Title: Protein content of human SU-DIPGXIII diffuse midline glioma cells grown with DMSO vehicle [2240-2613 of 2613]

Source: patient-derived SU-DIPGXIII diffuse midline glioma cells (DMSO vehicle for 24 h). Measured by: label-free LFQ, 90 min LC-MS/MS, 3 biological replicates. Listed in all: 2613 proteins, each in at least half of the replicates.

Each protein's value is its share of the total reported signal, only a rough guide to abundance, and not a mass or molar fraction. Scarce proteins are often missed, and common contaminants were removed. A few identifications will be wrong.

rank	gene	accession	protein_name	amount (ppm)	found_in
2240	SAFB2	Q14151	Scaffold attachment factor B2	35	3/3
2241	LARP4B	Q92615	La-related protein 4B	34	3/3
2242	PANK4	Q9NVE7	4'-phosphopantetheine phosphatase	34	2/3
2243	RAB8B	Q92930	Ras-related protein Rab-8B	34	2/3
2244	ERO1A	Q96HE7	ERO1-like protein alpha	34	3/3
2245	PGRMC2	O15173	Membrane-associated progesterone receptor component 2	34	2/3
2246	NENF	Q9UMX5	Neudesin	34	3/3
2247	GABARAP	O95166	Gamma-aminobutyric acid receptor-associated protein	34	2/3
2248	ERBIN	Q96RT1	Erbin	34	3/3
2249	HMGN1	P05114	Non-histone chromosomal protein HMG-14	34	2/3
2250	KHDRBS3	O75525	KH domain-containing, RNA-binding, signal transduction-associated protein 3	34	2/3
2251	GOLIM4	O00461	Golgi integral membrane protein 4	34	3/3
2252	HDHD2	Q9H0R4	Haloacid dehalogenase-like hydrolase domain-containing protein 2	33	3/3
2253	MRPL9	Q9BYD2	Large ribosomal subunit protein bL9m	33	3/3
2254	HDAC1	Q13547	Histone deacetylase 1	33	2/3
2255	ZWINT	O95229	Outer kinetochore KNL1 complex subunit ZWINT	33	2/3
2256	MINPP1	Q9UNW1	Multiple inositol polyphosphate phosphatase 1	33	3/3
2257	AGK	Q53H12	Acylglycerol kinase, mitochondrial	33	2/3
2258	PREX1	Q8TCU6	Phosphatidylinositol 3,4,5-trisphosphate-dependent Rac exchanger 1 protein	33	3/3
2259	PPP1R14C	Q8TAE6	Protein phosphatase 1 regulatory subunit 14C	33	2/3
2260	SIRT1	Q96EB6	NAD-dependent protein deacetylase sirtuin-1	33	3/3
2261	BID	P55957	BH3-interacting domain death agonist	33	2/3
2262	ATP6AP1	Q15904	V-type proton ATPase subunit S1	33	2/3
2263	AKAP8	O43823	A-kinase anchor protein 8	33	3/3
2264	DNAJA3	Q96EY1	DnaJ homolog subfamily A member 3, mitochondrial	33	3/3
2265	PDS5B	Q9NTI5	Sister chromatid cohesion protein PDS5 homolog B	33	2/3
2266	EFL1	Q7Z2Z2	Elongation factor-like GTPase 1	33	3/3
2267	AP3S1	Q92572	AP-3 complex subunit sigma-1	33	2/3
2268	BOP1	Q14137	Ribosome biogenesis protein BOP1	32	3/3
2269	NUDT1	P36639	Oxidized purine nucleoside triphosphate hydrolase	32	2/3
2270	NUP54	Q7Z3B4	Nucleoporin p54	32	2/3
2271	REXO2	Q9Y3B8	Oligoribonuclease, mitochondrial	32	3/3
2272	PREPL	Q4J6C6	Prolyl endopeptidase-like	32	3/3
2273	TRAFD1	O14545	TRAF-type zinc finger domain-containing protein 1	32	3/3
2274	GNAI1	P63096	Guanine nucleotide-binding protein G(i) subunit alpha-1	31	2/3
2275	WASHC4	Q2M389	WASH complex subunit 4	31	3/3
2276	TNPO3	Q9Y5L0	Transportin-3	31	2/3
2277	RPP30	P78346	Ribonuclease P protein subunit p30	31	2/3
2278	MRPL14	Q6P1L8	Large ribosomal subunit protein uL14m	31	2/3
2279	TRIO	O75962	Triple functional domain protein	31	2/3
2280	CUTA	O60888	Protein CutA	31	2/3
2281	PPP1R11	O60927	E3 ubiquitin-protein ligase PPP1R11	31	3/3
2282	LEMD3	Q9Y2U8	Inner nuclear membrane protein Man1	31	3/3
2283	NT5C	Q8TCD5	5'(3')-deoxyribonucleotidase, cytosolic type	31	3/3
2284	HIP1R	O75146	Huntingtin-interacting protein 1-related protein	31	3/3
2285	CAND2	O75155	Cullin-associated NEDD8-dissociated protein 2	31	3/3
2286	WDR26	Q9H7D7	WD repeat-containing protein 26	31	3/3
2287	METTL1	Q9UBP6	tRNA (guanine-N(7)-)-methyltransferase	31	2/3
2288	USP39	Q53GS9	Ubiquitin carboxyl-terminal hydrolase 39	30	2/3
2289	CWC15	Q9P013	Spliceosome-associated protein CWC15 homolog	30	3/3
2290	POLD2	P49005	DNA polymerase delta subunit 2	30	2/3
2291	STRN	O43815	Striatin	30	2/3
2292	RAVER2	Q9HCJ3	Ribonucleoprotein PTB-binding 2	30	3/3
2293	IST1	P53990	IST1 homolog	30	2/3
2294	COMMD3	Q9UBI1	COMM domain-containing protein 3	30	2/3
2295	PJA2	O43164	E3 ubiquitin-protein ligase Praja-2	30	3/3
2296	ORC4	O43929	Origin recognition complex subunit 4	30	2/3
2297	SEC24B	O95487	Protein transport protein Sec24B	30	2/3
2298	RBM22	Q9NW64	Pre-mRNA-splicing factor RBM22	30	3/3
2299	DHCR7	Q9UBM7	7-dehydrocholesterol reductase	30	2/3
2300	CNRIP1	Q96F85	CB1 cannabinoid receptor-interacting protein 1	30	2/3
2301	DCX	O43602	Neuronal migration protein doublecortin	30	3/3
2302	PYM1	Q9BRP8	Partner of Y14 and mago	29	3/3
2303	ATP11C	Q8NB49	Phospholipid-transporting ATPase IG	29	2/3
2304	ARL1	P40616	ADP-ribosylation factor-like protein 1	29	2/3
2305	SALL2	Q9Y467	Sal-like protein 2	29	2/3
2306	DAP3	P51398	Small ribosomal subunit protein mS29	29	2/3
2307	KLHDC4	Q8TBB5	Kelch domain-containing protein 4	29	2/3
2308	RIC8A	Q9NPQ8	Chaperone Ric-8A	29	2/3
2309	GRWD1	Q9BQ67	Glutamate-rich WD repeat-containing protein 1	29	2/3
2310	EML4	Q9HC35	Echinoderm microtubule-associated protein-like 4	29	3/3
2311	RAMAC/RAMACL	Q9BTL3	RNA guanine-N7 methyltransferase activating subunit	29	2/3
2312	FHL2	Q14192	Four and a half LIM domains protein 2	29	2/3
2313	SMARCAD1	Q9H4L7	SWI/SNF-related matrix-associated actin-dependent regulator of chromatin subfamily A containing DEAD/H box 1	29	2/3
2314	THOC2	Q8NI27	THO complex subunit 2	29	3/3
2315	NHP2	Q9NX24	H/ACA ribonucleoprotein complex subunit 2	29	2/3
2316	ADRM1	Q16186	Proteasomal ubiquitin receptor ADRM1	29	3/3
2317	CUL4B	Q13620	Cullin-4B	29	2/3
2318	NUSAP1	Q9BXS6	Nucleolar and spindle-associated protein 1	29	2/3
2319	FHL3	Q13643	Four and a half LIM domains protein 3	29	2/3
2320	HLA-C	P10321	HLA class I histocompatibility antigen, C alpha chain	29	2/3
2321	PPP2R5E	Q16537	Serine/threonine-protein phosphatase 2A 56 kDa regulatory subunit epsilon isoform	29	3/3
2322	SRPRA	P08240	Signal recognition particle receptor subunit alpha	29	3/3
2323	PDHX	O00330	Pyruvate dehydrogenase protein X component, mitochondrial	29	3/3
2324	PPP3R1	P63098	Calcineurin subunit B type 1	28	2/3
2325	RFC1	P35251	Replication factor C subunit 1	28	3/3
2326	SYMPK	Q92797	Symplekin	28	3/3
2327	PRIM1	P49642	DNA primase small subunit	28	2/3
2328	VEZF1	Q14119	Vascular endothelial zinc finger 1	28	3/3
2329	TMEM30A	Q9NV96	Cell cycle control protein 50A	28	2/3
2330	SUPV3L1	Q8IYB8	ATP-dependent RNA helicase SUPV3L1, mitochondrial	28	3/3
2331	LRRC41	Q15345	Leucine-rich repeat-containing protein 41	28	3/3
2332	GALNT7	Q86SF2	N-acetylgalactosaminyltransferase 7	28	3/3
2333	EGLN1	Q9GZT9	Egl nine homolog 1	28	2/3
2334	FLOT1	O75955	Flotillin-1	28	3/3
2335	PDIA5	Q14554	Protein disulfide-isomerase A5	28	3/3
2336	RGS10	O43665	Regulator of G-protein signaling 10	28	3/3
2337	RAB3GAP2	Q9H2M9	Rab3 GTPase-activating protein non-catalytic subunit	28	3/3
2338	TFB1M	Q8WVM0	Dimethyladenosine transferase 1, mitochondrial	28	2/3
2339	GOLGA2	Q08379	Golgin subfamily A member 2	28	2/3
2340	EP300	Q09472	Histone acetyltransferase p300	28	3/3
2341	NOP9	Q86U38	Nucleolar protein 9	27	3/3
2342	TIMM23	O14925	Mitochondrial import inner membrane translocase subunit Tim23	27	3/3
2343	BCAP29	Q9UHQ4	B-cell receptor-associated protein 29	27	3/3
2344	TRIP12	Q14669	E3 ubiquitin-protein ligase TRIP12	27	3/3
2345	NUF2	Q9BZD4	Kinetochore protein Nuf2	27	3/3
2346	DLG1	Q12959	Disks large homolog 1	27	2/3
2347	LAMC1	P11047	Laminin subunit gamma-1	27	3/3
2348	MRPS12	O15235	Small ribosomal subunit protein uS12m	27	2/3
2349	PSMG1	O95456	Proteasome assembly chaperone 1	27	2/3
2350	YTHDF3	Q7Z739	YTH domain-containing family protein 3	27	2/3
2351	UBR7	Q8N806	Putative E3 ubiquitin-protein ligase UBR7	27	2/3
2352	GGA1	Q9UJY5	ADP-ribosylation factor-binding protein GGA1	27	2/3
2353	IMPA1	P29218	Inositol monophosphatase 1	27	2/3
2354	RANGRF	Q9HD47	Ran guanine nucleotide release factor	27	2/3
2355	MRPS18C	Q9Y3D5	Small ribosomal subunit protein bS18m	26	3/3
2356	ATL1	Q8WXF7	Atlastin-1	26	3/3
2357	BOD1L1	Q8NFC6	Biorientation of chromosomes in cell division protein 1-like 1	26	3/3
2358	LTN1	O94822	E3 ubiquitin-protein ligase listerin	26	2/3
2359	WNK1	Q9H4A3	Serine/threonine-protein kinase WNK1	26	3/3
2360	RAB8A	P61006	Ras-related protein Rab-8A	26	2/3
2361	TRIM47	Q96LD4	E3 ubiquitin-protein ligase TRIM47	26	2/3
2362	MTSS2	Q765P7	Protein MTSS 2	26	3/3
2363	SUMF2	Q8NBJ7	Inactive C-alpha-formylglycine-generating enzyme 2	26	2/3
2364	LIMS1	P48059	LIM and senescent cell antigen-like-containing domain protein 1	26	2/3
2365	YES1	P07947	Tyrosine-protein kinase Yes	26	2/3
2366	DDX47	Q9H0S4	Probable ATP-dependent RNA helicase DDX47	26	3/3
2367	PALD1	Q9ULE6	Paladin	26	3/3
2368	LGALSL	Q3ZCW2	Galectin-related protein	26	2/3
2369	ZC3H13	Q5T200	Zinc finger CCCH domain-containing protein 13	26	3/3
2370	KCTD5	Q9NXV2	BTB/POZ domain-containing protein KCTD5	26	2/3
2371	GNA13	Q14344	Guanine nucleotide-binding protein subunit alpha-13	26	3/3
2372	MRM3	Q9HC36	rRNA methyltransferase 3, mitochondrial	26	2/3
2373	HM13	Q8TCT9	Signal peptide peptidase	25	2/3
2374	ATP6V1C1	P21283	V-type proton ATPase subunit C 1	25	2/3
2375	ME3	Q16798	NADP-dependent malic enzyme, mitochondrial	25	3/3
2376	TARS2	Q9BW92	Threonine--tRNA ligase, mitochondrial	25	3/3
2377	TTI1	O43156	TELO2-interacting protein 1 homolog	25	3/3
2378	PALS2	Q9NZW5	Protein PALS2	25	2/3
2379	ABHD11	Q8NFV4	sn-1-specific diacylglycerol lipase ABHD11	25	3/3
2380	RIOK1	Q9BRS2	Serine/threonine-protein kinase RIO1	25	2/3
2381	DCUN1D1	Q96GG9	DCN1-like protein 1	25	2/3
2382	POLR3C	Q9BUI4	DNA-directed RNA polymerase III subunit RPC3	25	3/3
2383	USP13	Q92995	Ubiquitin carboxyl-terminal hydrolase 13	25	3/3
2384	SEC61A2	Q9H9S3	Protein transport protein Sec61 subunit alpha isoform 2	25	3/3
2385	UBE3A	Q05086	Ubiquitin-protein ligase E3A	25	2/3
2386	RTCA	O00442	RNA 3'-terminal phosphate cyclase	25	3/3
2387	GTF3C5	Q9Y5Q8	General transcription factor 3C polypeptide 5	24	2/3
2388	GORASP2	Q9H8Y8	Golgi reassembly-stacking protein 2	24	3/3
2389	SSBP1	Q04837	Single-stranded DNA-binding protein, mitochondrial	24	2/3
2390	DAD1	P61803	Dolichyl-diphosphooligosaccharide--protein glycosyltransferase subunit DAD1	24	2/3
2391	GGH	Q92820	Gamma-glutamyl hydrolase	24	2/3
2392	ANK3	Q12955	Ankyrin-3	24	3/3
2393	EMC8	O43402	ER membrane protein complex subunit 8	24	2/3
2394	BUB1B	O60566	Mitotic checkpoint serine/threonine-protein kinase BUB1 beta	24	3/3
2395	ALKBH5	Q6P6C2	RNA demethylase ALKBH5	24	2/3
2396	EXOSC1	Q9Y3B2	Exosome complex component CSL4	24	2/3
2397	PUS1	Q9Y606	Pseudouridylate synthase 1 homolog	24	3/3
2398	RSRC2	Q7L4I2	Arginine/serine-rich coiled-coil protein 2	24	3/3
2399	BCAR1	P56945	Breast cancer anti-estrogen resistance protein 1	24	2/3
2400	TRMT1L	Q7Z2T5	tRNA (guanine(27)-N(2))-dimethyltransferase	24	2/3
2401	HARS2	P49590	Histidine--tRNA ligase, mitochondrial	23	2/3
2402	PTDSS1	P48651	Phosphatidylserine synthase 1	23	3/3
2403	SP3	Q02447	Transcription factor Sp3	23	3/3
2404	HPF1	Q9NWY4	Histone PARylation factor 1	23	2/3
2405	THEM6	Q8WUY1	Protein THEM6	23	2/3
2406	LDLR	P01130	Low-density lipoprotein receptor	23	3/3
2407	SREK1	Q8WXA9	Splicing regulatory glutamine/lysine-rich protein 1	23	2/3
2408	HEBP2	Q9Y5Z4	Heme-binding protein 2	23	2/3
2409	PHF5A	Q7RTV0	PHD finger-like domain-containing protein 5A	23	2/3
2410	GCDH	Q92947	Glutaryl-CoA dehydrogenase, mitochondrial	23	2/3
2411	OS9	Q13438	Protein OS-9	23	3/3
2412	MICU1	Q9BPX6	Calcium uptake protein 1, mitochondrial	23	3/3
2413	SNX4	O95219	Sorting nexin-4	23	2/3
2414	TRIM27	P14373	Zinc finger protein RFP	23	2/3
2415	CDR2	Q01850	Cerebellar degeneration-related protein 2	23	3/3
2416	MEST	Q5EB52	Mesoderm-specific transcript homolog protein	23	2/3
2417	TBC1D4	O60343	TBC1 domain family member 4	23	2/3
2418	RBBP6	Q7Z6E9	E3 ubiquitin-protein ligase RBBP6	23	3/3
2419	NUDT16	Q96DE0	U8 snoRNA-decapping enzyme	23	2/3
2420	WAC	Q9BTA9	WW domain-containing adapter protein with coiled-coil	23	3/3
2421	C19orf25	Q9UFG5	UPF0449 protein C19orf25	22	2/3
2422	RECQL	P46063	ATP-dependent DNA helicase Q1	22	2/3
2423	PRCC	Q92733	Proline-rich protein PRCC	22	3/3
2424	ELOA	Q14241	Elongin-A	22	2/3
2425	RACGAP1	Q9H0H5	Rac GTPase-activating protein 1	22	2/3
2426	OSBPL3	Q9H4L5	Oxysterol-binding protein-related protein 3	22	3/3
2427	CDC27	P30260	Cell division cycle protein 27 homolog	22	2/3
2428	DHTKD1	Q96HY7	2-oxoadipate dehydrogenase complex component E1	22	2/3
2429	PCID2	Q5JVF3	PCI domain-containing protein 2	22	2/3
2430	HAUS6	Q7Z4H7	HAUS augmin-like complex subunit 6	21	2/3
2431	SDF2L1	Q9HCN8	Stromal cell-derived factor 2-like protein 1	21	2/3
2432	KNOP1	Q1ED39	Lysine-rich nucleolar protein 1	21	2/3
2433	TP53RK	Q96S44	EKC/KEOPS complex subunit TP53RK	21	2/3
2434	CASP7	P55210	Caspase-7	21	3/3
2435	DIDO1	Q9BTC0	Death-inducer obliterator 1	21	3/3
2436	ERAL1	O75616	GTPase Era, mitochondrial	21	2/3
2437	OSBP	P22059	Oxysterol-binding protein 1	21	2/3
2438	ADPRS	Q9NX46	ADP-ribosylhydrolase ARH3	21	2/3
2439	QRSL1	Q9H0R6	Glutamyl-tRNA(Gln) amidotransferase subunit A, mitochondrial	21	2/3
2440	TRNT1	Q96Q11	CCA tRNA nucleotidyltransferase 1, mitochondrial	21	3/3
2441	SEC16A	O15027	Protein transport protein Sec16A	21	2/3
2442	ACOX1	Q15067	Peroxisomal acyl-coenzyme A oxidase 1	21	2/3
2443	TNS3	Q68CZ2	Tensin-3	21	2/3
2444	RBM7	Q9Y580	RNA-binding protein 7	21	3/3
2445	PIH1D1	Q9NWS0	PIH1 domain-containing protein 1	21	2/3
2446	CLPTM1L	Q96KA5	Lipid scramblase CLPTM1L	21	2/3
2447	POLR1A	O95602	DNA-directed RNA polymerase I subunit RPA1	20	3/3
2448	TIMELESS	Q9UNS1	Protein timeless homolog	20	3/3
2449	MED15	Q96RN5	Mediator of RNA polymerase II transcription subunit 15	20	3/3
2450	GNPAT	O15228	Dihydroxyacetone phosphate acyltransferase	20	3/3
2451	TPMT	P51580	Thiopurine S-methyltransferase	20	3/3
2452	SMCHD1	A6NHR9	Structural maintenance of chromosomes flexible hinge domain-containing protein 1	20	2/3
2453	PREB	Q9HCU5	Guanine nucleotide-exchange factor SEC12	20	2/3
2454	ZNF143	P52747	Zinc finger protein 143	20	3/3
2455	FBLIM1	Q8WUP2	Filamin-binding LIM protein 1	20	2/3
2456	PDRG1	Q9NUG6	p53 and DNA damage-regulated protein 1	20	2/3
2457	ARF5	P84085	ADP-ribosylation factor 5	20	3/3
2458	PARP2	Q9UGN5	Poly [ADP-ribose] polymerase 2	19	2/3
2459	CORO2B	Q9UQ03	Coronin-2B	19	3/3
2460	SELENOF	O60613	Selenoprotein F	19	2/3
2461	SMPD4	Q9NXE4	Sphingomyelin phosphodiesterase 4	19	3/3
2462	CWC22	Q9HCG8	Pre-mRNA-splicing factor CWC22 homolog	19	3/3
2463	ARHGAP5	Q13017	Rho GTPase-activating protein 5	19	2/3
2464	FAM120C	Q9NX05	Constitutive coactivator of PPAR-gamma-like protein 2	19	2/3
2465	TREX1	Q9NSU2	Three-prime repair exonuclease 1	19	2/3
2466	AK3	Q9UIJ7	GTP:AMP phosphotransferase AK3, mitochondrial	19	3/3
2467	NSRP1	Q9H0G5	Nuclear speckle splicing regulatory protein 1	19	3/3
2468	NT5DC2	Q9H857	5'-nucleotidase domain-containing protein 2	19	3/3
2469	DPH2	Q9BQC3	2-(3-amino-3-carboxypropyl)histidine synthase subunit 2	19	3/3
2470	NOP16	Q9Y3C1	Nucleolar protein 16	19	2/3
2471	DCLK1	O15075	Serine/threonine-protein kinase DCLK1	19	2/3
2472	GOPC	Q9HD26	Golgi-associated PDZ and coiled-coil motif-containing protein	19	2/3
2473	UBXN6	Q9BZV1	UBX domain-containing protein 6	19	2/3
2474	RRP8	O43159	Ribosomal RNA-processing protein 8	19	2/3
2475	EIF2D	P41214	Eukaryotic translation initiation factor 2D	19	3/3
2476	FAM114A2	Q9NRY5	Protein FAM114A2	19	2/3
2477	ACBD6	Q9BR61	Acyl-CoA-binding domain-containing protein 6	19	3/3
2478	GGA2	Q9UJY4	ADP-ribosylation factor-binding protein GGA2	18	2/3
2479	ABCC1	P33527	Multidrug resistance-associated protein 1	18	3/3
2480	TBC1D5	Q92609	TBC1 domain family member 5	18	2/3
2481	ZNF709/ZNF433/ZNF669/…	Q8N972	Zinc finger protein 709	18	2/3
2482	BDH1	Q02338	D-beta-hydroxybutyrate dehydrogenase, mitochondrial	18	3/3
2483	TACC3	Q9Y6A5	Transforming acidic coiled-coil-containing protein 3	18	2/3
2484	PANX1	Q96RD7	Pannexin-1	18	3/3
2485	TOR3A	Q9H497	Torsin-3A	18	2/3
2486	ZNF22	P17026	Zinc finger protein 22	18	2/3
2487	POLB	P06746	DNA polymerase beta	17	2/3
2488	MED4	Q9NPJ6	Mediator of RNA polymerase II transcription subunit 4	17	2/3
2489	RNASET2	O00584	Ribonuclease T2	17	2/3
2490	SLC35B2	Q8TB61	Adenosine 3'-phospho 5'-phosphosulfate transporter 1	17	2/3
2491	UQCC6	Q69YU5	Ubiquinol-cytochrome c reductase complex assembly factor 6	17	2/3
2492	CAMLG	P49069	Guided entry of tail-anchored proteins factor CAMLG	17	2/3
2493	MED1	Q15648	Mediator of RNA polymerase II transcription subunit 1	17	2/3
2494	PLOD3	O60568	Multifunctional procollagen lysine hydroxylase and glycosyltransferase LH3	17	2/3
2495	STK25	O00506	Serine/threonine-protein kinase 25	17	2/3
2496	KRI1	Q8N9T8	Protein KRI1 homolog	17	2/3
2497	OGA	O60502	Protein O-GlcNAcase	17	2/3
2498	MRPL38	Q96DV4	Large ribosomal subunit protein mL38	17	2/3
2499	CEBPZ	Q03701	CCAAT/enhancer-binding protein zeta	17	2/3
2500	CIT	O14578	Citron Rho-interacting kinase	17	2/3
2501	ITSN1	Q15811	Intersectin-1	17	2/3
2502	HDAC4	P56524	Histone deacetylase 4	17	3/3
2503	ADAM9	Q13443	Disintegrin and metalloproteinase domain-containing protein 9	17	3/3
2504	PDCD11	Q14690	Protein RRP5 homolog	17	3/3
2505	DCP1A	Q9NPI6	mRNA-decapping enzyme 1A	17	2/3
2506	QPRT	Q15274	Nicotinate-nucleotide pyrophosphorylase [carboxylating]	16	3/3
2507	INA	Q16352	Alpha-internexin	16	3/3
2508	ALDH5A1	P51649	Succinate-semialdehyde dehydrogenase, mitochondrial	16	3/3
2509	IRF3	Q14653	Interferon regulatory factor 3	16	2/3
2510	NFXL1	Q6ZNB6	NF-X1-type zinc finger protein NFXL1	16	3/3
2511	DERA	Q9Y315	Deoxyribose-phosphate aldolase	16	2/3
2512	WDR33	Q9C0J8	pre-mRNA 3' end processing protein WDR33	16	2/3
2513	ROCK1	Q13464	Rho-associated protein kinase 1	16	2/3
2514	ZC3H11A	O75152	Zinc finger CCCH domain-containing protein 11A	16	2/3
2515	CBX2	Q14781	Chromobox protein homolog 2	16	3/3
2516	TRMT1	Q9NXH9	tRNA (guanine(26)-N(2))-dimethyltransferase	16	2/3
2517	HELLS	Q9NRZ9	Lymphoid-specific helicase	16	2/3
2518	INTS9	Q9NV88	Integrator complex subunit 9	15	3/3
2519	PPIP5K2	O43314	Inositol hexakisphosphate and diphosphoinositol-pentakisphosphate kinase 2	15	2/3
2520	PCK2	Q16822	Phosphoenolpyruvate carboxykinase [GTP], mitochondrial	15	2/3
2521	NIPBL	Q6KC79	Nipped-B-like protein	15	3/3
2522	NCBP2	P52298	Nuclear cap-binding protein subunit 2	15	2/3
2523	CAMSAP1	Q5T5Y3	Calmodulin-regulated spectrin-associated protein 1	15	3/3
2524	CAB39	Q9Y376	Calcium-binding protein 39	15	2/3
2525	WDR70	Q9NW82	WD repeat-containing protein 70	15	2/3
2526	TCEAL4	Q96EI5	Transcription elongation factor A protein-like 4	15	3/3
2527	PCCB	P05166	Propionyl-CoA carboxylase beta chain, mitochondrial	15	3/3
2528	RBM6	P78332	RNA-binding protein 6	15	3/3
2529	FAM107B	Q9H098	Protein FAM107B	15	2/3
2530	TES	Q9UGI8	Testin	15	3/3
2531	CDKN2C	P42773	Cyclin-dependent kinase 4 inhibitor C	15	2/3
2532	PACS1	Q6VY07	Phosphofurin acidic cluster sorting protein 1	15	2/3
2533	NUP188	Q5SRE5	Nucleoporin NUP188	15	2/3
2534	OXSR1	O95747	Serine/threonine-protein kinase OSR1	15	2/3
2535	CLASP2	O75122	CLIP-associating protein 2	15	2/3
2536	C11orf54	Q9H0W9	Ester hydrolase C11orf54	15	2/3
2537	TDP1	Q9NUW8	Tyrosyl-DNA phosphodiesterase 1	14	2/3
2538	LMF2	Q9BU23	Lipase maturation factor 2	14	2/3
2539	CC2D1A	Q6P1N0	Coiled-coil and C2 domain-containing protein 1A	14	2/3
2540	AUTS2	Q8WXX7	Autism susceptibility gene 2 protein	14	2/3
2541	FN3K	Q9H479	Fructosamine-3-kinase	14	2/3
2542	AFF4	Q9UHB7	AF4/FMR2 family member 4	14	3/3
2543	BEND3	Q5T5X7	BEN domain-containing protein 3	13	2/3
2544	CCNT1	O60563	Cyclin-T1	13	3/3
2545	SIN3A	Q96ST3	Paired amphipathic helix protein Sin3a	13	2/3
2546	BMI1	P35226	Polycomb complex protein BMI-1	13	2/3
2547	CUL4A	Q13619	Cullin-4A	13	2/3
2548	VIRMA	Q69YN4	Protein virilizer homolog	13	2/3
2549	OARD1	Q9Y530	ADP-ribose glycohydrolase OARD1	13	3/3
2550	CHMP7	Q8WUX9	Charged multivesicular body protein 7	13	2/3
2551	GALK1	P51570	Galactokinase	12	2/3
2552	RBM19	Q9Y4C8	Probable RNA-binding protein 19	12	3/3
2553	DYRK1A	Q13627	Dual specificity tyrosine-phosphorylation-regulated kinase 1A	12	2/3
2554	MMTAG2	Q9BU76	Multiple myeloma tumor-associated protein 2	12	3/3
2555	VANGL2	Q9ULK5	Vang-like protein 2	12	2/3
2556	MAEA	Q7L5Y9	E3 ubiquitin-protein transferase MAEA	12	2/3
2557	GLI2	P10070	Zinc finger protein GLI2	12	2/3
2558	HAUS1	Q96CS2	HAUS augmin-like complex subunit 1	12	2/3
2559	RGS12	O14924	Regulator of G-protein signaling 12	12	2/3
2560	MAP2K3	P46734	Dual specificity mitogen-activated protein kinase kinase 3	12	2/3
2561	ZNF787	Q6DD87	Zinc finger protein 787	12	2/3
2562	HDAC7	Q8WUI4	Histone deacetylase 7	12	3/3
2563	ZEB2	O60315	Zinc finger E-box-binding homeobox 2	12	3/3
2564	TTK	P33981	Dual specificity protein kinase TTK	12	2/3
2565	P3H1	Q32P28	Prolyl 3-hydroxylase 1	11	2/3
2566	SEL1L	Q9UBV2	Protein sel-1 homolog 1	11	2/3
2567	ORC3	Q9UBD5	Origin recognition complex subunit 3	11	2/3
2568	BLTP3B	A0JNW5	Bridge-like lipid transfer protein family member 3B	11	2/3
2569	MAGI1	Q96QZ7	Membrane-associated guanylate kinase, WW and PDZ domain-containing protein 1	11	2/3
2570	SCML2	Q9UQR0	Sex comb on midleg-like protein 2	11	3/3
2571	STX8	Q9UNK0	Syntaxin-8	11	2/3
2572	PRXL2B	Q8TBF2	Prostamide/prostaglandin F synthase	11	2/3
2573	TLN2	Q9Y4G6	Talin-2	11	2/3
2574	RSBN1L	Q6PCB5	Lysine-specific demethylase RSBN1L	11	2/3
2575	NIN	Q8N4C6	Ninein	11	2/3
2576	ZNF318	Q5VUA4	Zinc finger protein 318	11	2/3
2577	SLC39A10	Q9ULF5	Zinc transporter ZIP10	10	3/3
2578	RPP40	O75818	Ribonuclease P protein subunit p40	10	2/3
2579	GOLGA6L6/GOLGA6L22/GOLGA6L25/…	A8MZA4	Golgin subfamily A member 6-like protein 6	10	2/3
2580	RAB3IP	Q96QF0	Rab-3A-interacting protein	10	3/3
2581	ZNF281	Q9Y2X9	Zinc finger protein 281	10	3/3
2582	DRAP1	Q14919	Dr1-associated corepressor	9.2	2/3
2583	SRSF4	Q08170	Serine/arginine-rich splicing factor 4	9.1	2/3
2584	PATL1	Q86TB9	Protein PAT1 homolog 1	9.1	2/3
2585	AARS2	Q5JTZ9	Alanine--tRNA ligase, mitochondrial	8.9	2/3
2586	LRCH2	Q5VUJ6	Leucine-rich repeat and calponin homology domain-containing protein 2	8.8	2/3
2587	COL4A1	P02462	Collagen alpha-1(IV) chain	8.6	2/3
2588	PIK3R4	Q99570	Phosphoinositide 3-kinase regulatory subunit 4	8.5	2/3
2589	LAMB2	P55268	Laminin subunit beta-2	8.5	3/3
2590	POM121C/POM121	A8CG34	Nuclear envelope pore membrane protein POM 121C	8.2	2/3
2591	EHBP1L1	Q8N3D4	EH domain-binding protein 1-like protein 1	8.2	2/3
2592	KDM6A	O15550	Lysine-specific demethylase 6A	8.2	3/3
2593	UTP4	Q969X6	U3 small nucleolar RNA-associated protein 4 homolog	7.8	2/3
2594	GTF3C3	Q9Y5Q9	General transcription factor 3C polypeptide 3	7.8	2/3
2595	ARVCF	O00192	Splicing regulator ARVCF	7.8	2/3
2596	CDC123	O75794	Translation initiation factor eIF2 assembly protein	7.8	2/3
2597	HECTD3	Q5T447	E3 ubiquitin-protein ligase HECTD3	7.6	2/3
2598	TXLNB	Q8N3L3	Beta-taxilin	7.5	2/3
2599	CLSPN	Q9HAW4	Claspin	7.3	3/3
2600	HMGXB4	Q9UGU5	HMG domain-containing protein 4	7.2	3/3
2601	KIN	O60870	DNA/RNA-binding protein KIN17	6.9	2/3
2602	KCTD3	Q9Y597	BTB/POZ domain-containing protein KCTD3	6.7	2/3
2603	GIT2	Q14161	ARF GTPase-activating protein GIT2	6.7	2/3
2604	ZKSCAN8	Q15776	Zinc finger protein with KRAB and SCAN domains 8	6.6	2/3
2605	TGFB1I1	O43294	Transforming growth factor beta-1-induced transcript 1 protein	5.5	2/3
2606	DTNA	Q9Y4J8	Dystrobrevin alpha	4.9	2/3
2607	NKRF	O15226	NF-kappa-B-repressing factor	4.7	2/3
2608	SCARF2	Q96GP6	Scavenger receptor class F member 2	4.5	2/3
2609	AKAP11	Q9UKA4	A-kinase anchor protein 11	4.1	2/3
2610	RBM15B	Q8NDT2	Putative RNA-binding protein 15B	4	3/3
2611	INTS1	Q8N201	Integrator complex subunit 1	3	2/3
2612	QSER1	Q2KHR3	Glutamine and serine-rich protein 1	2.8	2/3
2613	PLXNA2	O75051	Plexin-A2	1.8	2/3